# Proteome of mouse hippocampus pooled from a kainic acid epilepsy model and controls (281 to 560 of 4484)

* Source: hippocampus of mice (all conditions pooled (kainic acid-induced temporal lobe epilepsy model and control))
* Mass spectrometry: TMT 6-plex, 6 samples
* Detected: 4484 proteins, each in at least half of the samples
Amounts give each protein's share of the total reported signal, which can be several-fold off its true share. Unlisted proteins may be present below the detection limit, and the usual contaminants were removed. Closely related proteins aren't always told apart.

NADH dehydrogenase [ubiquinone] flavoprotein 1, mitochondrial (Ndufv1) [Q91YT0]: 0.074%; Versican core protein (Vcan) [Q62059]: 0.074%; Aspartate aminotransferase, cytoplasmic (Got1) [P05201]: 0.074%; Dihydrolipoyllysine-residue acetyltransferase component of pyruvate dehydrogenase complex, mitochondrial (Dlat) [Q8BMF4]: 0.074%; Isocitrate dehydrogenase [NADP], mitochondrial (Idh2) [P54071]: 0.074%; Heterogeneous nuclear ribonucleoprotein D0 (Hnrnpd) [Q60668]: 0.074%; Vacuolar protein sorting-associated protein 35 (Vps35) [Q9EQH3]: 0.074%; Electrogenic sodium bicarbonate cotransporter 1 (Slc4a4) [O88343]: 0.073%; MAGUK p55 subfamily member 2 (Mpp2) [Q9WV34]: 0.073%.
T-complex protein 1 subunit alpha (Tcp1) [P11983]: 0.073%; Nuclear ubiquitous casein and cyclin-dependent kinase substrate 1 (Nucks1) [Q80XU3]: 0.073%; CAP-Gly domain-containing linker protein 1 (Clip1) [Q922J3]: 0.073%; Band 4.1-like protein 1 (Epb41l1) [Q9Z2H5]: 0.072%; T-complex protein 1 subunit eta (Cct7) [P80313]: 0.072%; Tyrosine--tRNA ligase, cytoplasmic (Yars1) [Q91WQ3]: 0.072%; Sorting and assembly machinery component 50 homolog (Samm50) [Q8BGH2]: 0.072%; Aldo-keto reductase family 1 member A1 (Akr1a1) [Q9JII6]: 0.071%; Glucose-6-phosphate 1-dehydrogenase X (G6pdx) [Q00612]: 0.071%.
Neural cell adhesion molecule L1 (L1cam) [P11627]: 0.071%; Heterogeneous nuclear ribonucleoprotein Q (Syncrip) [Q7TMK9]: 0.07%; Dihydropyrimidinase-related protein 5 (Dpysl5) [Q9EQF6]: 0.07%; Talin-1 (Tln1) [P26039]: 0.07%; Splicing factor, proline- and glutamine-rich (Sfpq) [Q8VIJ6]: 0.07%; Cytochrome c oxidase subunit NDUFA4 (Ndufa4) [Q62425]: 0.07%; Pyridoxal kinase (Pdxk) [Q8K183]: 0.07%; Catenin beta-1 (Ctnnb1) [Q02248]: 0.07%; Phosphoglycerate mutase 1 (Pgam1) [Q9DBJ1]: 0.07%.
Fumarate hydratase, mitochondrial (Fh) [P97807]: 0.069%; Disks large homolog 2 (Dlg2) [Q91XM9]: 0.069%; Active breakpoint cluster region-related protein (Abr) [Q5SSL4]: 0.069%; V-type proton ATPase subunit B, brain isoform (Atp6v1b2) [P62814]: 0.069%; Coactosin-like protein (Cotl1) [Q9CQI6]: 0.069%; Ubiquitin-ribosomal protein eS31 fusion protein (Rps27a/Ubb/Ubc) [P62983]: 0.068%; Plexin-A4 (Plxna4) [Q80UG2]: 0.068%; Isocitrate dehydrogenase [NAD] subunit gamma 1, mitochondrial (Idh3g) [P70404]: 0.067%; Serine--tRNA ligase, cytoplasmic (Sars1) [P26638]: 0.067%.
Propionyl-CoA carboxylase alpha chain, mitochondrial (Pcca) [Q91ZA3]: 0.067%; Kinesin-like protein KIF1A (Kif1a) [P33173]: 0.067%; Serine/threonine-protein phosphatase 5 (Ppp5c) [Q60676]: 0.067%; Hippocalcin-like protein 1 (Hpcal1) [P62748]: 0.066%; CAP-Gly domain-containing linker protein 2 (Clip2) [Q9Z0H8]: 0.066%; Aspartate--tRNA ligase, cytoplasmic (Dars1) [Q922B2]: 0.066%; Inactive dipeptidyl peptidase 10 (Dpp10) [Q6NXK7]: 0.066%; Platelet-activating factor acetylhydrolase IB subunit beta (Pafah1b1) [P63005]: 0.066%; Radixin (Rdx) [P26043]: 0.066%.
Serine/arginine-rich splicing factor 1 (Srsf1) [Q6PDM2]: 0.066%; NAD(P) transhydrogenase, mitochondrial (Nnt) [Q61941]: 0.066%; Tubulin polymerization-promoting protein (Tppp) [Q7TQD2]: 0.066%; Regulator of G-protein signaling 7 (Rgs7) [O54829]: 0.066%; Secernin-1 (Scrn1) [Q9CZC8]: 0.066%; Disks large homolog 3 (Dlg3) [P70175]: 0.065%; Claudin-11 (Cldn11) [Q60771]: 0.065%; Heat shock-related 70 kDa protein 2 (Hspa2) [P17156]: 0.065%; Homer protein homolog 1 (Homer1) [Q9Z2Y3]: 0.065%.
Creatine kinase U-type, mitochondrial (Ckmt1) [P30275]: 0.065%; COP9 signalosome complex subunit 4 (Cops4) [O88544]: 0.065%; CD166 antigen (Alcam) [Q61490]: 0.065%; Proteasome subunit alpha type-3 (Psma3) [O70435]: 0.065%; Gamma-soluble NSF attachment protein (Napg) [Q9CWZ7]: 0.065%; Proteasome subunit alpha type-7 (Psma7) [Q9Z2U0]: 0.064%; L-lactate dehydrogenase A chain (Ldha) [P06151]: 0.064%; Dihydropyrimidinase-related protein 3 (Dpysl3) [Q62188]: 0.064%; Heterogeneous nuclear ribonucleoprotein A3 (Hnrnpa3) [Q8BG05]: 0.064%.
ATP-dependent RNA helicase A (Dhx9) [O70133]: 0.064%; Phosphatidylinositol 5-phosphate 4-kinase type-2 beta (Pip4k2b) [Q80XI4]: 0.064%; Mitochondrial proton/calcium exchanger protein (Letm1) [Q9Z2I0]: 0.064%; Coronin-1C (Coro1c) [Q9WUM4]: 0.064%; V-type proton ATPase subunit E 1 (Atp6v1e1) [P50518]: 0.063%; Eukaryotic peptide chain release factor GTP-binding subunit ERF3A (Gspt1) [Q8R050]: 0.063%; Phosphoglucomutase-1 (Pgm1) [Q9D0F9]: 0.063%; Tropomyosin alpha-3 chain (Tpm3) [P21107]: 0.063%; High mobility group protein B1 (Hmgb1) [P63158]: 0.063%.
Elongation factor 1-gamma (Eef1g) [Q9D8N0]: 0.063%; Phytanoyl-CoA hydroxylase-interacting protein-like (Phyhipl) [Q8BGT8]: 0.063%; Microtubule-associated protein tau (Mapt) [P10637]: 0.063%; ATP synthase F(1) complex subunit gamma, mitochondrial (Atp5f1c) [Q91VR2]: 0.063%; Histidine--tRNA ligase, cytoplasmic (Hars1) [Q61035]: 0.063%; Hsp90 co-chaperone Cdc37 (Cdc37) [Q61081]: 0.062%; Disintegrin and metalloproteinase domain-containing protein 22 (Adam22) [Q9R1V6]: 0.062%; PC4 and SFRS1-interacting protein (Psip1) [Q99JF8]: 0.062%; 26S proteasome non-ATPase regulatory subunit 1 (Psmd1) [Q3TXS7]: 0.062%.
14-3-3 protein theta (Ywhaq) [P68254]: 0.062%; Kinesin-like protein KIF21A (Kif21a) [Q9QXL2]: 0.062%; Laminin subunit beta-2 (Lamb2) [Q61292]: 0.062%; Isocitrate dehydrogenase [NADP] cytoplasmic (Idh1) [O88844]: 0.061%; Peroxiredoxin-1 (Prdx1) [P35700]: 0.061%; cAMP-dependent protein kinase catalytic subunit alpha (Prkaca) [P05132]: 0.061%; Serine/threonine-protein kinase DCLK1 (Dclk1) [Q9JLM8]: 0.061%; Inositol monophosphatase 1 (Impa1) [O55023]: 0.061%; Endoplasmin (Hsp90b1) [P08113]: 0.061%.
GTP:AMP phosphotransferase AK3, mitochondrial (Ak3) [Q9WTP7]: 0.061%; Guanine nucleotide-binding protein G(q) subunit alpha (Gnaq) [P21279]: 0.061%; Neutral alpha-glucosidase AB (Ganab) [Q8BHN3]: 0.061%; Succinate-semialdehyde dehydrogenase, mitochondrial (Aldh5a1) [Q8BWF0]: 0.061%; Neurofibromin (Nf1) [Q04690]: 0.061%; Neurochondrin (Ncdn) [Q9Z0E0]: 0.061%; Glutathione S-transferase Mu 5 (Gstm5) [P48774]: 0.061%; Thimet oligopeptidase (Thop1) [Q8C1A5]: 0.061%; T-complex protein 1 subunit beta (Cct2) [P80314]: 0.061%.
Pyruvate dehydrogenase E1 component subunit beta, mitochondrial (Pdhb) [Q9D051]: 0.06%; Pyruvate dehydrogenase protein X component, mitochondrial (Pdhx) [Q8BKZ9]: 0.06%; IQ motif and SEC7 domain-containing protein 1 (Iqsec1) [Q8R0S2]: 0.06%; NADH dehydrogenase [ubiquinone] iron-sulfur protein 2, mitochondrial (Ndufs2) [Q91WD5]: 0.06%; Protein kinase C alpha type (Prkca) [P20444]: 0.06%; Copine-6 (Cpne6) [Q9Z140]: 0.06%; Pregnancy zone protein (Pzp) [Q61838]: 0.06%; Limbic system-associated membrane protein (Lsamp) [Q8BLK3]: 0.06%; Tripartite motif-containing protein 2 (Trim2) [Q9ESN6]: 0.06%.
Contactin-associated protein-like 2 (Cntnap2) [Q9CPW0]: 0.06%; Actin-related protein 2/3 complex subunit 1A (Arpc1a) [Q9R0Q6]: 0.06%; Protein kinase C beta type (Prkcb) [P68404]: 0.059%; Phospholipid-transporting ATPase IA (Atp8a1) [P70704]: 0.059%; Kinesin light chain 1 (Klc1) [O88447]: 0.059%; Unconventional myosin-XVIIIa (Myo18a) [Q9JMH9]: 0.059%; Intersectin-1 (Itsn1) [Q9Z0R4]: 0.059%; Serine/threonine-protein kinase PAK 1 (Pak1) [O88643]: 0.059%; Mitochondrial glutamate carrier 1 (Slc25a22) [Q9D6M3]: 0.059%.
Hyaluronan and proteoglycan link protein 1 (Hapln1) [Q9QUP5]: 0.059%; Mitochondrial inner membrane m-AAA protease component AFG3L2 (Afg3l2) [Q8JZQ2]: 0.059%; Alpha-aminoadipic semialdehyde dehydrogenase (Aldh7a1) [Q9DBF1]: 0.059%; Succinate--CoA ligase [ADP/GDP-forming] subunit alpha, mitochondrial (Suclg1) [Q9WUM5]: 0.059%; Band 4.1-like protein 2 (Epb41l2) [O70318]: 0.059%; Contactin-2 (Cntn2) [Q61330]: 0.058%; Flotillin-1 (Flot1) [O08917]: 0.058%; MICOS complex subunit Mic25 (Chchd6) [Q91VN4]: 0.058%; ATP-dependent RNA helicase DDX3X (Ddx3x/D1Pas1) [Q62167]: 0.058%.
S-phase kinase-associated protein 1 (Skp1) [Q9WTX5]: 0.058%; Adenosylhomocysteinase (Ahcy) [P50247]: 0.058%; Leukotriene A-4 hydrolase (Lta4h) [P24527]: 0.058%; Kinesin-1 heavy chain (Kif5b) [Q61768]: 0.058%; Microtubule cross-linking factor 3 (Mtcl3) [Q6NZL0]: 0.057%; General vesicular transport factor p115 (Uso1) [Q9Z1Z0]: 0.057%; Tryptophan--tRNA ligase, cytoplasmic (Wars1) [P32921]: 0.057%; Ras-related protein Rab-5A (Rab5a) [Q9CQD1]: 0.057%; Ras-related protein Rab-2A (Rab2a) [P53994]: 0.057%.
Huntingtin (Htt) [P42859]: 0.057%; Methylmalonate-semialdehyde/malonate-semialdehyde dehydrogenase [acylating], mitochondrial (Aldh6a1) [Q9EQ20]: 0.057%; Glutamate decarboxylase 2 (Gad2) [P48320]: 0.057%; Neuronal cell adhesion molecule (Nrcam) [Q810U4]: 0.057%; ADP/ATP translocase 2 (Slc25a5) [P51881]: 0.057%; Glyoxalase domain-containing protein 4 (Glod4) [Q9CPV4]: 0.057%; Myosin-14 (Myh14) [Q6URW6]: 0.056%; Long-chain-fatty-acid--CoA ligase ACSBG1 (Acsbg1) [Q99PU5]: 0.056%; 26S proteasome non-ATPase regulatory subunit 11 (Psmd11) [Q8BG32]: 0.056%.
Nucleoside diphosphate kinase A (Nme1) [P15532]: 0.056%; Alpha-synuclein (Snca) [O55042]: 0.056%; Sideroflexin-3 (Sfxn3) [Q91V61]: 0.056%; 14-3-3 protein eta (Ywhah) [P68510]: 0.056%; Transcription elongation factor A protein-like 5 (Tceal5) [Q8CCT4]: 0.056%; Electron transfer flavoprotein subunit alpha, mitochondrial (Etfa) [Q99LC5]: 0.056%; Myelin-associated glycoprotein (Mag) [P20917]: 0.056%; Actin-related protein 3 (Actr3) [Q99JY9]: 0.056%; Synaptic vesicle glycoprotein 2A (Sv2a) [Q9JIS5]: 0.055%.
CLIP-associating protein 2 (Clasp2) [Q8BRT1]: 0.055%; Cell cycle exit and neuronal differentiation protein 1 (Cend1) [Q9JKC6]: 0.055%; Cold shock domain-containing protein E1 (Csde1) [Q91W50]: 0.055%; Clusterin (Clu) [Q06890]: 0.055%; Vimentin (Vim) [P20152]: 0.055%; Enoyl-CoA hydratase, mitochondrial (Echs1) [Q8BH95]: 0.055%; Polyadenylate-binding protein 1 (Pabpc1) [P29341]: 0.055%; AP-3 complex subunit delta-1 (Ap3d1) [O54774]: 0.055%; Clathrin coat assembly protein AP180 (Snap91) [Q61548]: 0.055%.
Phosphatidylinositol-3-phosphatase SAC1 (Sacm1l) [Q9EP69]: 0.054%; NADH dehydrogenase [ubiquinone] 1 alpha subcomplex subunit 9, mitochondrial (Ndufa9) [Q9DC69]: 0.054%; Adenylyl cyclase-associated protein 2 (Cap2) [Q9CYT6]: 0.054%; Neurexin-3 (Nrxn3) [Q6P9K9]: 0.054%; Sideroflexin-5 (Sfxn5) [Q925N0]: 0.054%; Nucleoprotein TPR (Tpr) [F6ZDS4]: 0.054%; Receptor-type tyrosine-protein phosphatase zeta (Ptprz1) [B9EKR1]: 0.054%; DNA damage-binding protein 1 (Ddb1) [Q3U1J4]: 0.054%; Atlastin-1 (Atl1) [Q8BH66]: 0.054%.
Gelsolin (Gsn) [P13020]: 0.054%; Myotubularin-related protein 5 (Sbf1) [Q6ZPE2]: 0.054%; Tubulin beta-3 chain (Tubb3) [Q9ERD7]: 0.054%; Staphylococcal nuclease domain-containing protein 1 (Snd1) [Q78PY7]: 0.054%; Actin-related protein 2/3 complex subunit 2 (Arpc2) [Q9CVB6]: 0.053%; Flotillin-2 (Flot2) [Q60634]: 0.053%; 26S proteasome regulatory subunit 7 (Psmc2) [P46471]: 0.053%; Ubiquitin carboxyl-terminal hydrolase 14 (Usp14) [Q9JMA1]: 0.053%; Proliferation-associated protein 2G4 (Pa2g4) [P50580]: 0.053%.
AP2-associated protein kinase 1 (Aak1) [Q3UHJ0]: 0.053%; Parkinson disease protein 7 homolog (Park7) [Q99LX0]: 0.053%; Kinectin (Ktn1) [Q61595]: 0.053%; CYFIP-related Rac1 interactor B (Cyrib) [Q921M7]: 0.053%; Importin subunit beta-1 (Kpnb1) [P70168]: 0.053%; Synaptic vesicle glycoprotein 2B (Sv2b) [Q8BG39]: 0.052%; Filamin-A (Flna) [Q8BTM8]: 0.052%; Syntaxin-1A (Stx1a) [O35526]: 0.052%; Transgelin-3 (Tagln3) [Q9R1Q8]: 0.052%.
Lon protease homolog, mitochondrial (Lonp1) [Q8CGK3]: 0.052%; Long-chain specific acyl-CoA dehydrogenase, mitochondrial (Acadl) [P51174]: 0.052%; Cytosol aminopeptidase (Lap3) [Q9CPY7]: 0.052%; Protein disulfide-isomerase A4 (Pdia4) [P08003]: 0.052%; Sodium- and chloride-dependent GABA transporter 3 (Slc6a11) [P31650]: 0.052%; 26S proteasome regulatory subunit 4 (Psmc1) [P62192]: 0.052%; Nucleoside diphosphate kinase B (Nme2) [Q01768]: 0.052%; NADH dehydrogenase [ubiquinone] flavoprotein 2, mitochondrial (Ndufv2) [Q9D6J6]: 0.052%; Auxilin (Dnajc6) [Q80TZ3]: 0.052%.
Basement membrane-specific heparan sulfate proteoglycan core protein (Hspg2) [Q05793]: 0.052%; Sodium/calcium exchanger 2 (Slc8a2) [Q8K596]: 0.052%; Transcriptional regulator protein Pur-beta (Purb) [O35295]: 0.051%; Synaptic vesicle membrane protein VAT-1 homolog-like (Vat1l) [Q80TB8]: 0.051%; T-complex protein 1 subunit delta (Cct4) [P80315]: 0.051%; MICOS complex subunit Mic19 (Chchd3) [Q9CRB9]: 0.051%; GRIP1-associated protein 1 (Gripap1) [Q8VD04]: 0.051%; Protein RUFY3 (Rufy3) [Q9D394]: 0.051%; Mitochondrial 2-oxoglutarate/malate carrier protein (Slc25a11) [Q9CR62]: 0.051%.
Solute carrier family 12 member 2 (Slc12a2) [P55012]: 0.051%; Uncharacterized protein KIAA0513 (Kiaa0513) [Q8R0A7]: 0.051%; Ubiquitin carboxyl-terminal hydrolase isozyme L1 (Uchl1) [Q9R0P9]: 0.051%; EF-hand domain-containing protein D2 (Efhd2) [Q9D8Y0]: 0.051%; Mitochondrial import inner membrane translocase subunit Tim10 (Timm10) [P62073]: 0.051%; Heterogeneous nuclear ribonucleoprotein U-like protein 2 (Hnrnpul2) [Q00PI9]: 0.051%; Mitogen-activated protein kinase 1 (Mapk1) [P63085]: 0.051%; ATP-dependent RNA helicase DDX1 (Ddx1) [Q91VR5]: 0.051%; B-cell receptor-associated protein 31 (Bcap31) [Q61335]: 0.051%.
Glycogen synthase kinase-3 beta (Gsk3b) [Q9WV60]: 0.051%; Apolipoprotein A-I (Apoa1) [Q00623]: 0.05%; Intercellular adhesion molecule 5 (Icam5) [Q60625]: 0.05%; Neuronal-specific septin-3 (Septin3) [Q9Z1S5]: 0.05%; Cytochrome b-c1 complex subunit 9 (Uqcr10) [Q8R1I1]: 0.05%; Ras-related protein Rab-10 (Rab10) [P61027]: 0.05%; Secretogranin-2 (Scg2) [Q03517]: 0.05%; IQ motif and SEC7 domain-containing protein 2 (Iqsec2) [Q5DU25]: 0.05%; Isoleucine--tRNA ligase, mitochondrial (Iars2) [Q8BIJ6]: 0.05%.
Dihydropyrimidinase-related protein 4 (Dpysl4) [O35098]: 0.05%; Ubiquitin-conjugating enzyme E2 N (Ube2n) [P61089]: 0.05%; Kinesin-like protein KIF2A (Kif2a) [P28740]: 0.05%; Hydroxyacyl-coenzyme A dehydrogenase, mitochondrial (Hadh) [Q61425]: 0.05%; Alcohol dehydrogenase class-3 (Adh5) [P28474]: 0.05%; Microtubule-associated protein RP/EB family member 3 (Mapre3) [Q6PER3]: 0.05%; Cullin-1 (Cul1) [Q9WTX6]: 0.049%; Glycine--tRNA ligase (Gars1) [Q9CZD3]: 0.049%; 3-ketoacyl-CoA thiolase, mitochondrial (Acaa2) [Q8BWT1]: 0.049%.
Cysteine and glycine-rich protein 1 (Csrp1) [P97315]: 0.049%; Myosin light polypeptide 6 (Myl6) [Q60605]: 0.049%; RNA-splicing ligase RtcB homolog (Rtcb) [Q99LF4]: 0.049%; Neurabin-2 (Ppp1r9b) [Q6R891]: 0.049%; Guanine nucleotide-binding protein subunit beta-5 (Gnb5) [P62881]: 0.049%; Arginine--tRNA ligase, cytoplasmic (Rars1) [Q9D0I9]: 0.049%; WD repeat-containing protein 7 (Wdr7) [Q920I9]: 0.049%; Guanine nucleotide-binding protein G(I)/G(S)/G(T) subunit beta-1 (Gnb1) [P62874]: 0.049%; Caskin-1 (Caskin1) [Q6P9K8]: 0.049%.
Dematin (Dmtn) [Q9WV69]: 0.049%; Electron transfer flavoprotein subunit beta (Etfb) [Q9DCW4]: 0.049%; Cytochrome b-c1 complex subunit 2, mitochondrial (Uqcrc2) [Q9DB77]: 0.049%; NADH dehydrogenase [ubiquinone] iron-sulfur protein 7, mitochondrial (Ndufs7) [Q9DC70]: 0.049%; Vesicle-associated membrane protein-associated protein A (Vapa) [Q9WV55]: 0.049%; Peroxiredoxin-6 (Prdx6) [O08709]: 0.049%; Delta-1-pyrroline-5-carboxylate dehydrogenase, mitochondrial (Aldh4a1) [Q8CHT0]: 0.049%; Small ribosomal subunit protein RACK1 (Rack1) [P68040]: 0.048%; NADH dehydrogenase [ubiquinone] 1 alpha subcomplex subunit 2 (Ndufa2) [Q9CQ75]: 0.048%.
Immunoglobulin superfamily member 8 (Igsf8) [Q8R366]: 0.048%; Nuclear migration protein nudC (Nudc) [O35685]: 0.048%; MAP kinase-activating death domain protein (Madd) [Q80U28]: 0.048%; Guanine nucleotide-binding protein subunit alpha-13 (Gna13) [P27601]: 0.048%; Phosphatidylinositol 4-phosphate 5-kinase type-1 gamma (Pip5k1c) [O70161]: 0.048%; Transcriptional activator protein Pur-alpha (Pura) [P42669]: 0.048%; Tropomyosin alpha-4 chain (Tpm4) [Q6IRU2]: 0.048%; Small ribosomal subunit protein eS10 (Rps10) [P63325]: 0.048%; Dual specificity mitogen-activated protein kinase kinase 1 (Map2k1) [P31938]: 0.048%.
E3 ubiquitin-protein ligase UBR4 (Ubr4) [A2AN08]: 0.048%; UV excision repair protein RAD23 homolog B (Rad23b) [P54728]: 0.048%; Moesin (Msn) [P26041]: 0.048%; Proteasome subunit alpha type-1 (Psma1) [Q9R1P4]: 0.048%; Oligodendrocyte-myelin glycoprotein (Omg) [Q63912]: 0.048%; Elongation factor 1-alpha 1 (Eef1a1) [P10126]: 0.047%; cAMP-dependent protein kinase type II-beta regulatory subunit (Prkar2b) [P31324]: 0.047%; Rab GTPase-binding effector protein 1 (Rabep1) [O35551]: 0.047%; Plastin-3 (Pls3) [Q99K51]: 0.047%.
Neuroplastin (Nptn) [P97300]: 0.047%; NADP-dependent malic enzyme (Me1) [P06801]: 0.047%; Cytochrome b-c1 complex subunit 6, mitochondrial (Uqcrh) [P99028]: 0.047%; Gap junction alpha-1 protein (Gja1) [P23242]: 0.047%; GMP synthase [glutamine-hydrolyzing] (Gmps) [Q3THK7]: 0.047%; Large ribosomal subunit protein uL18 (Rpl5) [P47962]: 0.047%; E3 ubiquitin-protein ligase HUWE1 (Huwe1) [Q7TMY8]: 0.047%; Asparagine--tRNA ligase, cytoplasmic (Nars1) [Q8BP47]: 0.047%; Poly(rC)-binding protein 1 (Pcbp1) [P60335]: 0.047%.
Aldehyde dehydrogenase, mitochondrial (Aldh2) [P47738]: 0.047%.